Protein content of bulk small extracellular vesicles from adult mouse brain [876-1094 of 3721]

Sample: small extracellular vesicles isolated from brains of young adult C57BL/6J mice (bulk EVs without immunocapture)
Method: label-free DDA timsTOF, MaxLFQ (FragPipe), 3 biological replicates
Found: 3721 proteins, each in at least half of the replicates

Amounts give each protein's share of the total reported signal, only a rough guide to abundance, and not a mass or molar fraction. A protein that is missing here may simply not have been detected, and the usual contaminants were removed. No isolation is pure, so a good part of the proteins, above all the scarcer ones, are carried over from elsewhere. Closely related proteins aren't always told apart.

rank	gene name	abundance (%)	seen in
876	Psmd1	0.024	3/3
877	Aldh1l1	0.024	3/3
878	Asah1	0.024	3/3
879	Cdip1	0.024	3/3
880	Fam151b	0.024	3/3
881	Akap7	0.024	3/3
882	Vkorc1	0.024	3/3
883	Selenoi	0.024	3/3
884	Hpcal1	0.024	3/3
885	Dpm3	0.024	3/3
886	Fkbp2	0.024	3/3
887	Anxa4	0.024	3/3
888	Abi2	0.024	3/3
889	Cntnap1	0.024	3/3
890	Rab1b	0.024	3/3
891	Rps26	0.024	3/3
892	Ncstn	0.024	3/3
893	Map2k4	0.024	3/3
894	Tenm4	0.024	3/3
895	Psmc5	0.024	3/3
896	Fam177a1	0.024	3/3
897	Sptb	0.024	3/3
898	Ppp2r2a	0.024	3/3
899	Vcan	0.024	3/3
900	Myadm	0.024	3/3
901	Nap1l4	0.024	3/3
902	Hp1bp3	0.024	3/3
903	Abi1	0.024	3/3
904	Tmem179	0.024	3/3
905	Agpat3	0.024	3/3
906	Aqp4	0.024	3/3
907	Pcsk2	0.024	3/3
908	Itgav	0.024	3/3
909	Kiaa0513	0.024	3/3
910	Prpsap1	0.024	3/3
911	Scamp3	0.023	3/3
912	Ptprs	0.023	3/3
913	Rab3c	0.023	3/3
914	Gaa	0.023	3/3
915	Rab5b	0.023	3/3
916	Ipo5	0.023	3/3
917	Emc7	0.023	3/3
918	Phyhip	0.023	3/3
919	Upf1	0.023	3/3
920	Hnrnpa2b1	0.023	3/3
921	Rap2a	0.023	3/3
922	Fabp7	0.023	3/3
923	Ehd3	0.023	3/3
924	Psmd6	0.023	3/3
925	Cpne2	0.023	3/3
926	Mogs	0.023	3/3
927	Dlg4	0.023	3/3
928	Dlg1	0.023	3/3
929	Lin7a	0.023	3/3
930	Ptpn2	0.023	3/3
931	Clu	0.023	3/3
932	Mff	0.023	3/3
933	Uggt1	0.023	3/3
934	Map1a	0.023	3/3
935	Akr1a1	0.023	3/3
936	Rap1gds1	0.023	3/3
937	Rnf13	0.023	3/3
938	Arxes1	0.023	3/3
939	Prpsap2	0.023	3/3
940	Blmh	0.023	3/3
941	Ilf2	0.023	3/3
942	Tpbg	0.023	3/3
943	Eva1a	0.023	3/3
944	Dpysl4	0.023	3/3
945	Trappc6b	0.023	3/3
946	Rer1	0.023	3/3
947	Rab8a	0.023	3/3
948	Lrrc57	0.023	3/3
949	Diras2	0.023	3/3
950	Pde1b	0.023	3/3
951	Xpo7	0.023	3/3
952	Gltp	0.023	3/3
953	Idh1	0.023	3/3
954	Hapln4	0.023	3/3
955	Septin2	0.023	3/3
956	Rab21	0.023	3/3
957	Rab18	0.023	3/3
958	Alg10b	0.023	3/3
959	Grm5	0.023	3/3
960	Mapre3	0.022	3/3
961	Ubr4	0.022	3/3
962	Arhgap5	0.022	3/3
963	Ctnnd2	0.022	3/3
964	Gabra3	0.022	3/3
965	Ap3d1	0.022	3/3
966	Gnai3	0.022	3/3
967	Ptgds	0.022	3/3
968	Ptpra	0.022	3/3
969	Rab8b	0.022	3/3
970	Plscr3	0.022	3/3
971	Slc12a2	0.022	3/3
972	Ephb3	0.022	3/3
973	Cul2	0.022	3/3
974	Srpk2	0.022	3/3
975	Plxna4	0.022	3/3
976	Lgi1	0.022	3/3
977	Myo5b	0.022	3/3
978	Brk1	0.022	3/3
979	Ppa1	0.022	3/3
980	Rnf121	0.022	3/3
981	Enpp4	0.022	3/3
982	Qdpr	0.022	3/3
983	Ngef	0.022	3/3
984	Pde1a	0.022	3/3
985	Insr	0.022	3/3
986	Vat1l	0.022	3/3
987	Pip5k1c	0.022	3/3
988	Camk2g	0.022	3/3
989	Lmbrd2	0.022	3/3
990	Vapa	0.022	3/3
991	Cask	0.022	3/3
992	Coro1a	0.022	3/3
993	Csnk2b	0.022	3/3
994	Cfl2	0.022	3/3
995	Impa1	0.022	3/3
996	Plxna2	0.022	3/3
997	Cyria	0.022	3/3
998	H2az1	0.022	3/3
999	S100a13	0.022	3/3
1000	Bcap31	0.022	3/3
1001	Fasn	0.022	3/3
1002	Bpnt1	0.022	3/3
1003	Rab9b	0.022	3/3
1004	Jup	0.022	3/3
1005	Get3	0.021	3/3
1006	Farp1	0.021	3/3
1007	Itm2b	0.021	3/3
1008	Amph	0.021	3/3
1009	Rhbdd2	0.021	3/3
1010	Rnf123	0.021	3/3
1011	Otub1	0.021	3/3
1012	Flot1	0.021	3/3
1013	Dnase1	0.021	3/3
1014	Pigt	0.021	3/3
1015	Cnr1	0.021	3/3
1016	Tmem97	0.021	3/3
1017	Map1b	0.021	3/3
1018	Slc22a17	0.021	3/3
1019	Pip4k2b	0.021	3/3
1020	Pgm2l1	0.021	3/3
1021	Arf6	0.021	3/3
1022	Ntrk2	0.021	3/3
1023	Igsf3	0.021	3/3
1024	Chmp6	0.021	3/3
1025	Wdr7	0.021	3/3
1026	Emc6	0.021	3/3
1027	Rab6a	0.021	3/3
1028	Ap3s1	0.021	3/3
1029	Pomgnt2	0.021	3/3
1030	Rnpep	0.021	3/3
1031	Rdh14	0.021	3/3
1032	Grm2	0.021	3/3
1033	Ap3b2	0.021	3/3
1034	Psmd12	0.021	3/3
1035	Ilvbl	0.021	3/3
1036	Scn8a	0.021	3/3
1037	Cpne1	0.021	3/3
1038	Tpp1	0.021	3/3
1039	Ank2	0.021	3/3
1040	Akr1b1	0.021	3/3
1041	Tppp3	0.021	3/3
1042	Afg3l2	0.021	2/3
1043	Pak1	0.021	3/3
1044	Itm2c	0.021	3/3
1045	Tmem254	0.021	3/3
1046	Grb2	0.021	3/3
1047	Actr3b	0.021	3/3
1048	Stip1	0.021	3/3
1049	Ablim1	0.021	3/3
1050	Mgll	0.02	3/3
1051	Psmd11	0.02	3/3
1052	Tmed1	0.02	3/3
1053	Rpl38	0.02	3/3
1054	Ap1b1	0.02	3/3
1055	Ptprd	0.02	3/3
1056	Rab4a	0.02	3/3
1057	Bin1	0.02	3/3
1058	Rheb	0.02	3/3
1059	Edil3	0.02	3/3
1060	Rtn4rl2	0.02	3/3
1061	Ppt1	0.02	3/3
1062	Golga4	0.02	3/3
1063	Ctnnb1	0.02	3/3
1064	Clvs1	0.02	3/3
1065	Psmd13	0.02	3/3
1066	Pttg1ip	0.02	3/3
1067	H1-3	0.02	3/3
1068	Api5	0.02	2/3
1069	Lynx1	0.02	3/3
1070	Ipo9	0.02	3/3
1071	Gnpda1	0.02	3/3
1072	Uqcrb	0.02	3/3
1073	Bax	0.02	3/3
1074	Ptprr	0.02	3/3
1075	Grin1	0.02	3/3
1076	Nae1	0.02	3/3
1077	Lap3	0.02	3/3
1078	Sumo2	0.02	3/3
1079	Nbea	0.02	3/3
1080	Prkar2a	0.02	3/3
1081	Htt	0.02	3/3
1082	Ppp6r2	0.02	3/3
1083	Ahsa1	0.02	3/3
1084	Vcl	0.02	3/3
1085	Ptn	0.02	3/3
1086	Plxnb2	0.02	3/3
1087	Nrxn1	0.02	3/3
1088	Slc7a11	0.02	3/3
1089	Lingo1	0.02	3/3
1090	Clic4	0.02	3/3
1091	Rcan1	0.02	3/3
1092	Cldn11	0.02	3/3
1093	Cplx2	0.02	3/3
1094	Cmtm5	0.02	3/3